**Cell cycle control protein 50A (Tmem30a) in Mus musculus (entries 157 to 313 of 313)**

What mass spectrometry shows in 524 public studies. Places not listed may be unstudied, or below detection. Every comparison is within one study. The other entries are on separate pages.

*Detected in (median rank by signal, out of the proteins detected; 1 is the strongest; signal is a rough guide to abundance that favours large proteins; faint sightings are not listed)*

tenocytes | rank 3100 of 6200 (1 study)
aorta | rank 2700 of 4800 (1 study)
submandibular gland | rank 2400 of 3600 (1 study)
lung fibroblasts | rank 3400 of 7100 (1 study)
fibroblasts | rank 3600 of 7900 (1 study)
cecum | rank 2600 of 4200 (1 study)
neural retina | rank 3200 of 6200 (2 studies, 2100 to 4300)
B16-F10 cells | rank 3500 of 7400 (1 study)
Hepa 1-6 cells | rank 3200 of 6100 (2 studies, 1700 to 4700)
AML cells | rank 3100 of 5600 (1 study)
B16 cells | rank 3100 of 5600 (1 study)
right atrium | rank 3100 of 5500 (2 studies, 2900 to 3400)
E0771 cells | rank 3300 of 6000 (1 study)
spleen B cells | rank 3300 of 5900 (2 studies, 3100 to 3600)
quadriceps muscle | rank 2800 of 4200 (2 studies, 2000 to 3600)
sublingual gland | rank 2700 of 3900 (1 study)
paw skin | rank 3600 of 6900 (2 studies, 3100 to 4100)
jejunum | rank 3800 of 7600 (2 studies, 1800 to 5800)
pluripotent stem cells | rank 3700 of 7000 (1 study)
BV-2 cells | rank 3700 of 7100 (2 studies, 3200 to 4300)
pancreatic cancer organoids | rank 3100 of 5100 (1 study)
Ba/F3 cells | rank 3300 of 5700 (1 study)
calvarial osteoblasts | rank 3100 of 4800 (1 study)
left atrium | rank 3200 of 5300 (2 studies, 2800 to 3600)
embryonic stem cells | rank 3500 of 6200 (8 studies, middle half 2600 to 3800)
marginal zone B cells | rank 3100 of 4900 (1 study)
splenic marginal zone B cells | rank 3100 of 4900 (1 study)
bEnd.3 cells | rank 3300 of 5300 (2 studies, 2900 to 3700)
blood progenitor cells | rank 4100 of 8300 (1 study)
small intestine epithelium | rank 3200 of 4900 (1 study)
CD4+ T cells | rank 3700 of 6600 (4 studies, 2900 to 4100)
hepatoma cells | rank 4300 of 8600 (1 study)
cortical GFP-negative cells | rank 3100 of 4700 (1 study)
preosteoclasts | rank 3400 of 5600 (1 study)
small intestine | rank 3600 of 6000 (2 studies)
naive CD4+ T cells | rank 3100 of 4500 (1 study)
diaphragm | rank 3800 of 6100 (1 study)
pericytes | rank 3400 of 5000 (1 study)
astrocytes | rank 3800 of 6200 (1 study)
MH22a cells | rank 3900 of 6300 (1 study)
pancreatic epithelial cells | rank 3700 of 5400 (1 study)
B cells | rank 3900 of 6000 (3 studies, 1800 to 4200)
spermatocytes | rank 4400 of 7000 (1 study)
ML-1 cells | rank 4400 of 7000 (1 study)
bone marrow inflammatory monocytes | rank 4300 of 6700 (1 study)
thymus | rank 4700 of 8000 (1 study)
LM3 cells | rank 4000 of 5800 (1 study)
activated B cells | rank 4700 of 7800 (2 studies, 3800 to 5600)
somites | rank 4700 of 7500 (1 study)
MIN6 cells | rank 4900 of 8300 (1 study)
hippocampal graft (Homo sapiens with Mus musculus) | rank 4900 of 7600 (1 study)
anterior presomitic mesoderm | rank 4800 of 7500 (1 study)
posterior presomitic mesoderm | rank 4900 of 7400 (1 study)
embryo head | rank 4900 of 7400 (1 study)

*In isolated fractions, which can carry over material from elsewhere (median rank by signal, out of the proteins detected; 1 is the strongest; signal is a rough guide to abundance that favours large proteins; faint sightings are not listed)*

M1 myeloid leukemia cells, cell surface | rank 71 of 800 (1 study)
testis, extracellular vesicles | rank 76 of 500 (1 study)
embryonic fibroblasts, cell surface | rank 120 of 570 (1 study)
brain, extracellular vesicles | rank 210 of 1700 (4 studies, 73 to 280)
lung, extracellular vesicles | rank 280 of 2600 (1 study)
retina, membranes | rank 360 of 4200 (1 study)
T-cell blasts, exosomes | rank 380 of 3100 (1 study)
embryonic stem cells, cell surface | rank 230 of 1000 (1 study)
T-cell blasts, T-cell immunological synaptosomes | rank 460 of 3300 (1 study)
kidney, integral membranes | rank 350 of 1700 (1 study)
lung, integral membranes | rank 400 of 2200 (1 study)
cytotoxic T cells, extracellular vesicles | rank 360 of 1500 (1 study)
bone marrow-derived macrophages, phagosomes | rank 450 of 2100 (1 study)
brain endothelial cells, extracellular vesicles | rank 710 of 4900 (1 study)
forebrain, integral membranes | rank 470 of 1900 (1 study)
hippocampus, autophagic vesicles | rank 460 of 1800 (1 study)
hippocampus, synaptosomes | rank 800 of 4900 (4 studies, 520 to 1200)
B16-F1R2 cells, extracellular vesicles | rank 450 of 1500 (1 study)
liver, nuclear extract | rank 950 of 6500 (1 study)
GT1-7 cells, light organelle pellet | rank 730 of 3500 (1 study)
dermal microvascular endothelial cells, extracellular vesicles | rank 720 of 3300 (1 study)
brain, membranes | rank 830 of 3900 (3 studies, 710 to 980)
brain, synaptic vesicles | rank 740 of 3100 (1 study)
induced regulatory T cells, cell surface | rank 660 of 2400 (1 study)
spleen, integral membranes | rank 650 of 2200 (1 study)
hippocampus, P2 membrane fraction | rank 740 of 2900 (1 study)
cortical neuron soma, soma | rank 1100 of 5800 (1 study)
hippocampus, synaptic membranes | rank 800 of 2900 (1 study)
striatum, synaptosomes | rank 1400 of 7800 (1 study)
cerebral cortex, synaptosomes | rank 1300 of 6400 (2 studies, 1200 to 1400)
cortical neuron neurites, neurites | rank 1100 of 4500 (1 study)
liver, membranes | rank 940 of 3500 (1 study)
GT1-7 cells, mitochondria | rank 940 of 3400 (1 study)
brain and spinal cord, myelin | rank 1100 of 4400 (1 study)
synaptosomes | rank 900 of 3000 (1 study)
liver, cytoplasm | rank 1300 of 6600 (1 study)
hepatic stellate cells, membranes | rank 1000 of 3900 (1 study)
inferior colliculus, synaptosome-enriched P2 fraction | rank 1200 of 4700 (1 study)
lung, nuclear extract | rank 1500 of 7400 (1 study)
kidney, nuclear extract | rank 1500 of 7200 (1 study)
hippocampus, cytosol | rank 1600 of 7800 (1 study)
brain microvessels, microvascular fragments | rank 1800 of 9100 (1 study)
cerebral cortex, synaptoneurosomes | rank 2000 of 8600 (1 study)
mesothelial cells, membranes | rank 1700 of 6000 (1 study)
bone marrow, membranes | rank 2100 of 8500 (1 study)
small intestinal epithelial cells, membranes | rank 1900 of 6400 (1 study)
cerebral cortex, cytosol | rank 2100 of 8200 (1 study)

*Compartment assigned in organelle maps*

plasma membrane | cortical neurons, liver

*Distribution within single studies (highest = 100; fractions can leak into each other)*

lung 100, kidney 43, spleen 18, thymus 9
late 1-cell embryo 100, late 2-cell embryo 95, MII oocytes 93, 4-cell embryo 91, down to blastocyst 48
cultured microglia 100, microglia 68, BV-2 cells 25
brain 100, liver 46, kidney 46, lung 41, down to stomach 11
dorsal spinal cord 100, dorsal root ganglion 63, sciatic nerve 46, paw skin 26
fractions of 4T1 cells: motile vesicles 100, 2800 g pellet 19, blebbisomes 18, large extracellular vesicles 14, down to small extracellular vesicles 7

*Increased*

Myc knockout vs control — splenic follicular B cells from mice, sorted and activated in culture with anti-IgM and IL-4 for 24 h — 1.7-fold (n=3)
TLR9 ligand added vs none, in wild-type B cells stimulated with anti-IgM and anti-CD40 — splenic CD23+ B cells from mice, purified and stimulated in vitro — 1.3-fold (n=4)
TLR9 ligand added vs none, in Rock1 knockout B cells stimulated with anti-IgM and anti-CD40 — splenic CD23+ B cells from mice, purified and stimulated in vitro — 1.3-fold (n=4)
anti-CD40 (40 h) vs naive — B cells purified from lymph nodes of adult C57BL/6 mice — 2.1-fold (n=3)
LPS (48 h) vs untreated, wild type — bone marrow-derived macrophages from mice — 1.8-fold (n=3)
wild-type C. rodentium-attached cells (6 dpi) vs uninfected — EpCAM+ colonic epithelial cells sorted from distal colon of C57BL/6 mice — 1.6-fold (n=3)
CRM12 C. rodentium-attached cells (6 dpi) vs uninfected — EpCAM+ colonic epithelial cells sorted from distal colon of C57BL/6 mice — 1.6-fold (n=3)
CYLD-deficient vs wild-type, day 3 of reprogramming — mouse embryonic fibroblasts and early iPSC colonies during reprogramming with Yamanaka factors — 1.6-fold (n=3)
2i + LIF medium vs serum + LIF medium — 46C mouse embryonic stem cells — 1.8-fold (n=2)
day 4 neutrophils vs day 0 progenitors, control cells — neutrophils differentiated from mouse Hoxb8 cells for 4 days vs mouse Hoxb8 cell-derived progenitors, before differentiation — 2.3-fold (n=3)
4 weeks vs 1 week of age — kidney of C57BL/6J mice — 2.1-fold (n=10)
NPLC0393 vs no NPLC0393, both with CCl4 — liver of male C57BL/6 mice — 1.5-fold (n=3)
4 weeks vs 1 week of age — liver of C57BL/6J mice — 2.6-fold (n=10)
p62 T352A knock-in vs p62 wild type, both with hepatocyte Atg7 knockout — cytoplasmic fraction of livers from 3-month-old C57BL/6 mice — 2.7-fold
zygotene vs leptotene spermatocytes — sorted male germ cells from mouse testis — 1.9-fold (n=3)
early pachytene vs zygotene spermatocytes — sorted male germ cells from mouse testis — 1.5-fold (n=3)

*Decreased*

unilateral ureteral obstruction vs sham operation — kidney of adult mice — 5.8-fold (n=5)
ethanol vs untreated, in Bbs4 knockout cells — mouse kidney medullary (KM) cells — quantified only in Bbs4 KO untreated (n=3)
DEN-induced tumor vs saline-treated liver — mitochondria isolated from liver of adult C3H/HeJ mice — 4.9-fold (n=8)
DEN-induced tumor vs nontumor tissue of DEN-treated mice — mitochondria isolated from liver of adult C3H/HeJ mice — 3.7-fold (n=9)
hepatocyte-specific HyD-LIR-Venus expression (Alb-Cre) vs HyD-LIR flox/flox control without Cre — livers of 5-week-old HyD-LIR flox/flox mice — 2.1-fold
CCl4 vs olive oil control — liver of male C57BL/6 mice — 1.7-fold (n=3)
hepatocyte Tsc1 knockout with RagA GTP vs wild type — livers of adult female mice after 24 h fasting — 1.3-fold (n=4)
advanced NASH (fibrotic) vs normal — liver of mice — 1.5-fold (n=8)
high-fat diet vs regular chow diet, 6 months — liver of Ldlr-deficient mice — 1.7-fold (n=6)
liver-specific Lonp1 knockout vs wild type — liver of mice — 3.4-fold (n=3)
hepatocyte-specific Atg7 knockout vs control — cytoplasmic fraction of livers from 3-month-old C57BL/6 mice — 2.6-fold
high-fat diet vs normal chow diet — liver of mice — 1.6-fold (n=8)
Neisseria OMVs (50 µg/mL, 24 h) vs PBS — mouse macrophages in culture — 1.6-fold (n=3)
Mfn2 knockout vs control, at 8 weeks — YFP-high sorted Purkinje neurons of mice — 1.9-fold (n=3)

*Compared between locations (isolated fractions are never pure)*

MoVes vs small EVs — extracellular vesicles from mouse 4T1 breast cancer cells — 15-fold higher (n=3)
MoVes vs large EVs — extracellular vesicles from mouse 4T1 breast cancer cells — 5.8-fold higher (n=3)
cerebellum vs hippocampus, males — Mus musculus synaptic membranes — 2.4-fold lower (n=4)
dorsal spinal cord vs dorsal root ganglia — Mus musculus — 1.6-fold higher (n=6)
kidney vs liver, ZT4 — Mus musculus nuclear extract — 1.8-fold lower (n=3)
kidney vs liver, ZT7 — Mus musculus nuclear extract — 3.6-fold lower (n=3)
kidney vs liver, ZT10 — Mus musculus nuclear extract — 2.8-fold lower (n=3)
lobule layer 8 vs lobule layer 1 — hepatocytes sorted by CD73 and E-cadherin from mouse liver — 2.4-fold lower (n=5)
lung vs kidney — Mus musculus — 2.1-fold higher (n=3)
lung vs liver, ZT7 — Mus musculus nuclear extract — 2.2-fold lower (n=3)
sorted mast cells vs total peritoneal exudate cells — Mus musculus — 1.7-fold higher (n=6)
outer nuclear layer vs photoreceptor segments, in control mice — Mus musculus — 2.8-fold lower (n=6)
TIS vs parental cell lysate — Mus musculus T-cell blasts — 17-fold higher (n=3)
exosomes vs parental cell lysate — Mus musculus T-cell blasts — 33-fold higher (n=3)
TIS vs parental cell lysate — Mus musculus T-cell blasts — 44-fold higher (n=3)
exosomes vs parental cell lysate — Mus musculus T-cell blasts — 14-fold higher (n=3)
tendon vs central muscle — soleus muscle of mice, dissected into parts — 2.9-fold higher (n=4)
tendon vs muscle-tendon junction — soleus muscle of mice, dissected into parts — 2.6-fold higher (n=4)

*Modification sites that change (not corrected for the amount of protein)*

Y5 phosphotyrosine (Q8VEK0): Fgfr2 lacking exon 18 vs full-length Fgfr2 — mouse NMuMG mammary epithelial cells stably expressing the indicated construct — 3-fold higher (n=3)